== RRP7A, Ribosomal RNA processing 7 homolog A in Chlorocebus sabaeus ==

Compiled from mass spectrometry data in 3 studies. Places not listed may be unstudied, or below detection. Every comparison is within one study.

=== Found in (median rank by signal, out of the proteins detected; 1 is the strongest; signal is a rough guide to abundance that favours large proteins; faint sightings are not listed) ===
- Vero E6 cells (Chlorocebus sabaeus with Severe acute respiratory syndrome coronavirus 2): rank 2700 of 5200 (2 studies, 1300 to 4100)
- Vero E6 cells: rank 2700 of 5100 (2 studies, 1400 to 4100)
- COS-7 cells: rank 3600 of 7900 (1 study)